== Hax1 (HCLS1-associated protein X-1) in Mus musculus [O35387] ==

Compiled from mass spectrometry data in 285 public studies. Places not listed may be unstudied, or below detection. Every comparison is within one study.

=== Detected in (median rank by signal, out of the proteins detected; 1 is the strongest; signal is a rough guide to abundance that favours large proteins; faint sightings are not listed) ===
* orthotopic ovarian tumor | #540 of 930 (1 study)
* glomerulus | #1600 of 7400 (2 studies, 1100 to 2100)
* hepatoma cells | #1900 of 8600 (1 study)
* MIN6 cells | #1800 of 8300 (1 study)
* hepatocytes | #1500 of 5300 (4 studies, 1100 to 4100)
* IMG microglial cells | #1800 of 7700 (2 studies, 1500 to 2100)
* primary hepatocytes | #1600 of 4900 (2 studies, 930 to 2300)
* J774A.1 cells | #1900 of 5900 (1 study)
* BMA3.1A7 cells | #2000 of 5500 (1 study)
* blastocyst | #2000 of 5200 (2 studies, 1900 to 2000)
* pancreatic cancer cells | #2400 of 7100 (1 study)
* Neuro-2a cells | #2500 of 7200 (2 studies)
* morula | #1900 of 4300 (2 studies, 1600 to 2300)
* skeletal muscle fibers | #1300 of 1800 (1 study)
* late 2-cell embryo | #2200 of 5200 (2 studies, 2000 to 2400)
* C2C12 myotubes | #2200 of 5300 (2 studies, 2000 to 2400)
* immortalized bone marrow-derived macrophages | #2300 of 5700 (2 studies, 1800 to 2800)
* hypothalamus | #2500 of 6700 (4 studies, 2000 to 4100)
* quadriceps muscle | #2000 of 4000 (1 study)
* brain endothelial cells | #2800 of 7200 (1 study)
* RAW264.7 cells | #2400 of 5300 (3 studies, 1400 to 3100)
* Ba/F3 cells | #2400 of 5300 (2 studies, 1800 to 3000)
* mIMCD-3 cells | #2400 of 5100 (2 studies, 1900 to 2800)
* late 1-cell embryo | #2500 of 5200 (2 studies, 2100 to 2900)
* intestinal crypts | #2200 of 4100 (1 study)
* BV-2 cells | #2700 of 6200 (3 studies, 2000 to 3100)
* activated CD4+ T cells | #2300 of 4400 (1 study)
* liver | #2500 of 5400 (55 studies, middle half 2200 to 3200)
* heart | #2400 of 4700 (11 studies, middle half 2200 to 2800)
* brown adipose tissue | #2600 of 5600 (6 studies, 1900 to 3800)
* embryonic stem cells | #2700 of 5900 (14 studies, middle half 2300 to 3400)
* soleus muscle | #2500 of 4900 (4 studies, 2000 to 3500)
* reprogrammed hepatocytes | #2200 of 3800 (1 study)
* cardiomyocytes | #2800 of 5800 (2 studies, 2300 to 3200)
* heart left ventricle | #2400 of 4200 (3 studies, 1200 to 2900)
* hematopoietic progenitor cells | #3000 of 6600 (1 study)
* MII oocytes | #2700 of 5200 (2 studies, 2300 to 3100)
* spinal cord stem cell cultures | #2600 of 4900 (1 study)
* small cell lung cancer cells | #2900 of 5700 (1 study)
* GT1-7 cells | #2300 of 3700 (1 study)
* right ventricle | #2700 of 4900 (3 studies, 1000 to 3200)
* cultured hippocampal neurons | #2600 of 4400 (1 study)
* LM3 cells | #3000 of 5800 (1 study)
* E0771 cells | #3100 of 6000 (1 study)
* fibroblasts | #3500 of 7900 (1 study)
* pancreatic islets | #3400 of 7200 (4 studies, 2600 to 4200)
* hippocampus | #3100 of 5900 (14 studies, middle half 2800 to 4000)
* left ventricle | #2900 of 4900 (4 studies, 930 to 3600)
* retinal progenitor cells | #2900 of 4700 (1 study)
* kidney | #3500 of 6700 (11 studies, middle half 3000 to 4100)
* kidney tubules | #3300 of 6100 (2 studies, 3200 to 3500)
* primary neurons | #4100 of 9200 (1 study)
* cortical neurons | #3300 of 6000 (5 studies, 2300 to 4300)
* CD8+ T cells | #3700 of 6900 (8 studies, middle half 3000 to 4300)
* MEF cells | #3200 of 5100 (1 study)
* brain | #3700 of 6700 (13 studies, middle half 3200 to 4500)
* cerebral cortex | #3700 of 6800 (7 studies, 1900 to 4600)
* adipose tissue | #3600 of 6500 (1 study)
* muscle stem cells | #3800 of 6900 (1 study)
* pancreas | #4000 of 7400 (2 studies, 3400 to 4600)
* striatum | #3700 of 6500 (5 studies, 2900 to 5800)
* epididymal white adipose tissue | #3800 of 6700 (2 studies, 3200 to 4400)
* Th17 cells | #3600 of 6000 (1 study)
* N9 microglia | #3700 of 6300 (1 study)
* spermatogonia | #3600 of 5900 (2 studies, 2400 to 4800)
* primary myoblasts | #3700 of 6000 (1 study)
* pancreatic epithelial cells | #3500 of 5400 (1 study)
* hippocampal neurons | #4100 of 7300 (2 studies, 3700 to 4500)
* immortalized macrophages | #3400 of 4900 (1 study)
* bone marrow-derived macrophages | #3700 of 5800 (2 studies, 3400 to 3900)
* colon epithelium (Mus musculus with Citrobacter rodentium) | #3800 of 6300 (1 study)
* posterior presomitic mesoderm | #4200 of 7400 (1 study)
* proximal colon | #3700 of 5900 (1 study)
* C2C12 cells | #4100 of 7200 (1 study)
* cancer-associated fibroblasts | #3600 of 5500 (1 study)
* spinal cord neural stem cells | #3600 of 5400 (1 study)
* NSC-34 cells | #3900 of 6300 (1 study)
* cerebellum | #3900 of 6300 (4 studies, 3400 to 4200)
* intestine | #4400 of 7800 (2 studies, 3800 to 5000)
* colon epithelial cells | #4400 of 7700 (1 study)
* right atrium | #3700 of 5500 (1 study)
* left atrium | #3700 of 5500 (1 study)
* distal colon | #3900 of 6000 (1 study)
* pluripotent stem cells | #4300 of 7000 (1 study)
* lung tumor | #3800 of 5500 (1 study)
* ovary | #4300 of 6900 (2 studies, 4000 to 4600)
* lung fibroblasts | #4400 of 7100 (1 study)
* ileum | #4000 of 6100 (1 study)
* Hepa 1-6 cells | #4600 of 7800 (1 study)
* embryonic fibroblasts | #4300 of 6800 (7 studies, 3400 to 6200)
* thalamus | #5000 of 8800 (1 study)
* anterior presomitic mesoderm | #4600 of 7500 (1 study)
* NIH-3T3 cells | #4400 of 6800 (3 studies, 3900 to 4600)
* diaphragm | #4200 of 6100 (1 study)
* Th2 cells | #4500 of 7100 (1 study)
* spinal cord macrophages | #4900 of 8400 (1 study)
* prefrontal cortex | #4300 of 6300 (2 studies, 4200 to 4400)
* somites | #4700 of 7500 (1 study)
* thoracic aorta | #4900 of 7900 (1 study)
* B16-F10 cells | #4700 of 7400 (1 study)
* stomach | #4900 of 8000 (2 studies, 4600 to 5300)
* dorsal root ganglion | #4900 of 7900 (3 studies, 3600 to 5300)
* microglia | #4800 of 7400 (1 study)
* kidney glomerulus | #5300 of 8800 (1 study)
* ML-1 cells | #4700 of 7000 (1 study)
* activated B cells | #5000 of 7800 (2 studies, 4300 to 5800)
* subcutaneous adipose tissue | #5300 of 8700 (1 study)
* spermatocytes | #4900 of 7000 (1 study)
* T cells | #5000 of 7400 (1 study)
* visceral adipose tissue | #5500 of 8700 (1 study)
* blood progenitor cells | #5400 of 8300 (1 study)
* B cells | #5200 of 7500 (1 study)
* thymus | #5400 of 8000 (1 study)
* retina | #5400 of 7700 (1 study)
* lung | #5500 of 7900 (3 studies, 4200 to 6200)
* colon | #6300 of 9400 (2 studies, 5900 to 6800)
* glomeruli | #6700 of 9700 (1 study)
* testis | #6600 of 9600 (2 studies, 5900 to 7400)

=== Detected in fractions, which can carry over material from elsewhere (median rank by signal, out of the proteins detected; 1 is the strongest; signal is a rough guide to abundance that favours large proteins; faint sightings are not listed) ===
* B16-F10 cells, protein aggregates | #380 of 1400 (1 study)
* brown adipocytes, mitochondria | #860 of 3200 (1 study)
* kidney, nuclear extract | #1600 of 7200 (1 study)
* liver, nuclear extract | #1500 of 6500 (1 study)
* bone marrow, membranes | #2200 of 8900 (1 study)
* mesothelial cells, membranes | #1800 of 6000 (1 study)

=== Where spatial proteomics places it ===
* mitochondrion | cortical neurons, liver, E14TG2a cells

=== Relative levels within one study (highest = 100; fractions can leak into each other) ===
* BV-2 cells 100, cultured microglia 5

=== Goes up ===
* MYCi361 vs untreated, both activated — primary B cells from mouse lymph nodes — 1.5-fold (n=3)
* activated vs naive — primary B cells from mouse lymph nodes — 2.5-fold (n=3)
* LPS and IL-4 (24 h) vs naive — CD19+ B cells sorted from lymph nodes of adult C57BL/6 mice — 2.2-fold (n=3)
* anti-CD40 + IL-4 (40 h) vs naive — B cells purified from lymph nodes of adult C57BL/6 mice — 2.7-fold (n=3)
* anti-IgM (40 h) vs naive — B cells purified from lymph nodes of adult C57BL/6 mice — 2.5-fold (n=3)
* anti-IgM + anti-CD40 (40 h) vs naive — B cells purified from lymph nodes of adult C57BL/6 mice — 3.9-fold (n=3)
* anti-IgM + anti-CD40 + IL-4 (40 h) vs naive — B cells purified from lymph nodes of adult C57BL/6 mice — 3.3-fold (n=3)
* anti-IgM + IL-4 (40 h) vs naive — B cells purified from lymph nodes of adult C57BL/6 mice — 2.8-fold (n=3)
* 4 weeks vs 1 week of age — brain of C57BL/6J mice — 1.6-fold (n=9)
* germline Ucp1 knockout vs wild type — brown adipose tissue of adult mice — 1.3-fold (n=8)
* CD3/CD28 activation for 24 h vs non-stimulated, empty vector — primary CD4+ T cells from mice transduced with an empty vector — 1.8-fold (n=4)
* CD3/CD28 activation for 48 h vs non-stimulated, empty vector — primary CD4+ T cells from mice transduced with an empty vector — 2.3-fold (n=4)
* CD3/CD28 stimulation for 48 h vs not stimulated, Foxk1 knockout — CD8+ T cells from wild-type mice — 2.5-fold (n=4)
* day 3 vs day 0 of reprogramming, wild-type — mouse embryonic fibroblasts and early iPSC colonies during reprogramming with Yamanaka factors — 2.2-fold (n=3)
* day 3 vs day 0 of reprogramming, CYLD-deficient — mouse embryonic fibroblasts and early iPSC colonies during reprogramming with Yamanaka factors — 1.7-fold (n=3)
* Lonp1 siRNA knockdown vs non-targeting siRNA, both in Clpp knockout cells — immortalized mouse embryonic fibroblasts — quantified only in CLPP KO + LONP1 KD (n=3)
* 1.5 mM IMT (48 h) vs untreated control — mouse embryonic fibroblasts — 1.9-fold (n=4)
* Ssbp1 knockout vs control — ultrapure mitochondria isolated from hearts of 11-week-old mice — 2.9-fold (n=5)
* Ssbp1 knockout vs control — ultrapure mitochondria isolated from hearts of 17-week-old mice — 3.4-fold (n=5)
* Polrmt knockout vs control — Percoll-purified mitochondria from hearts of mice — 5.4-fold (n=9)
* Mterf4 knockout vs control — Percoll-purified mitochondria from hearts of mice — 5.5-fold (n=4)
* Twnk knockout vs control — Percoll-purified mitochondria from hearts of mice — 7.2-fold (n=3)
* Lrpprc knockout vs control at 7 weeks of age — Percoll-purified mitochondria from hearts of mice — 2.7-fold (n=4)
* Barth syndrome model vs wild type, both given solvent — heart tissue of mice — 6.2-fold (n=3)
* transfected Kdo2-lipid A (1 ng/mL, 24 h) vs untreated — immortalized bone-marrow-derived macrophages from mice — 11-fold (n=3)
* Pam3CSK4 priming then transfected lipid IVa vs untreated — immortalized bone-marrow-derived macrophages from mice — 11-fold (n=3)
* 4 weeks vs 1 week of age — kidney of C57BL/6J mice — 2.2-fold (n=10)
* DEN-induced tumor vs saline-treated liver — mitochondria isolated from liver of adult C3H/HeJ mice — 1.6-fold (n=8)
* IMT vs vehicle, both on a high-fat diet — liver tissue of adult male C57BL/6N mice on a high-fat diet — 1.8-fold (n=3)
* IMT vs vehicle, both on a chow diet — ultrapure mitochondria isolated from liver of adult male C57BL/6N mice on a chow diet — 1.7-fold (n=3)
* IMT vs vehicle, both on a high-fat diet — ultrapure mitochondria isolated from liver of adult male C57BL/6N mice on a high-fat diet — 1.7-fold (n=3)
* liver-specific Lonp1 knockout vs wild type — liver of mice — 1.8-fold (n=3)
* valinomycin vs vehicle — mouse NIH-3T3 fibroblasts — quantified only in Valinomycin (n=3)
* 24 h 2D culture of primary hepatocytes vs whole liver — primary hepatocytes isolated from liver of adult male C57BL/6NTac mice and 2D-cultured vs liver of adult male C57BL/6NTac mice — 1.9-fold (n=8)
* Mfn2 knockout vs control, at 8 weeks — YFP-high sorted Purkinje neurons of mice — 2.2-fold (n=3)
* early pachytene vs zygotene spermatocytes — sorted male germ cells from mouse testis — 1.6-fold (n=3)
* cold (5 °C) vs thermoneutral (30 °C), 3 weeks — subcutaneous white adipose tissue of male C57BL/6J mice — 2.7-fold (n=5)

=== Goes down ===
* quizartinib (24 h) vs untreated — mouse Ba/F3 cells expressing FLT3-ITD with the insertion in the juxtamembrane domain — 1.6-fold (n=4)
* quizartinib (24 h) vs untreated — mouse Ba/F3 cells expressing FLT3-ITD with the insertion in the tyrosine kinase domain — 1.7-fold (n=4)
* mTOR inhibitor (5 days) vs normal E4.5 — single pre-implantation mouse embryos — 1.6-fold (n=4)
* sorafenib vs DMSO — C2C12 mouse myotubes — 2.7-fold (n=3)
* PD184352 (2 uM) vs no inhibitor, both GP33-stimulated for 24 h — CD8 T cells sorted from lymph nodes of P14 TCR-transgenic mice after in vitro peptide stimulation — 1.9-fold (n=3)
* unilateral ureteral obstruction vs sham operation — kidney of adult mice — quantified only in Sham (n=5)
* 32 °C vs 37 °C, both in 350 mOsm/l medium — quiescent primary lung fibroblasts from mice, grown to confluence in culture — 1.3-fold (n=2)
* low arginine vs normal arginine medium, both with DMSO — mouse MBEC4 brain microvascular endothelial cells — 1.5-fold (n=3)
* GCN2iB vs DMSO, in normal arginine medium — mouse MBEC4 brain microvascular endothelial cells — 1.7-fold (n=3)
* GCN2iB vs DMSO, in low arginine medium — mouse MBEC4 brain microvascular endothelial cells — 1.6-fold (n=3)
* 4F mini-oocytes (day 21) vs in vivo fully grown oocytes — oocyte-like cells (mini-oocytes) induced in culture from mouse embryonic stem cells vs fully grown oocytes collected from ovaries of mice — 1.8-fold (n=3)
* retinoic acid (36 h) vs untreated — in vitro cultured undifferentiated spermatogonia from mouse testis — 1.5-fold (n=3)

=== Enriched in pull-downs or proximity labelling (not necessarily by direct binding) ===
* anti-MYT1L pull-down vs IgG control, in wild-type mice — immunoprecipitates from brain hemispheres of newborn (P0) mice — quantified only in WT MYT1L IP (n=3)
* anti-MYT1L pull-down vs IgG control, in homozygous Myt1l mutant mice — immunoprecipitates from brain hemispheres of newborn (P0) mice — quantified only in HOM MYT1L IP (n=3)
* Twinkle-K320E-APEX2 vs empty vector — APEX2 proximity-labelling streptavidin pull-downs from mouse C2C12 myoblasts — quantified only in K320E-APEX2 (n=3)
* TUBA4A pull-down vs GFP alone — affinity pull-downs from cultured mouse cells — 11-fold (n=8)
* ATG7(2) pull-down vs empty vector pull-down — anti-FLAG pull-downs from Atg7 knockout mouse embryonic fibroblasts — 3-fold (n=3)
* FLAG-Eif4a2 PTC pull-down vs empty FLAG vector — anti-FLAG pull-downs from Eif4a2-knockout mouse embryonic stem cells — 2.7-fold (n=3)
* GST-Zfp697 pull-down vs GST alone — GST pull-downs from nuclear extracts of livers of adult male C57BL/6N mice — quantified only in GST-Zfp697 (n=3)
* SSBP1 antibody vs PABPC1 antibody — antibody-guided proximity-labeling pull-downs from mouse RAW264.7 macrophage cells — 2.7-fold (n=3)

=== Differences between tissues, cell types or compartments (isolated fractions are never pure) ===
* kidney vs brain — Mus musculus — 1.4-fold higher (n=2)
* left atrium vs left ventricle — heart tissue of mice — 2-fold lower (n=3)
* liver vs brain — Mus musculus — 1.3-fold higher (n=2)
* lung vs liver, ZT7 — Mus musculus nuclear extract — 2.1-fold lower (n=3)
* lung vs liver, ZT10 — Mus musculus nuclear extract — 3-fold lower (n=3)
* right atrium vs right ventricle — heart tissue of mice — 2.3-fold lower (n=3)

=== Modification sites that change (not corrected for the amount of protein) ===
* S190 phosphorylation (O35387): JAK2 V617F vs wild-type JAK2, both untreated — mouse Ba/F3 pro-B cells expressing JAK2 — 3-fold higher (n=4)
* S193 phosphorylation (O35387): JAK2 V617F vs wild-type JAK2, both untreated — mouse Ba/F3 pro-B cells expressing JAK2 — 3.7-fold higher (n=4)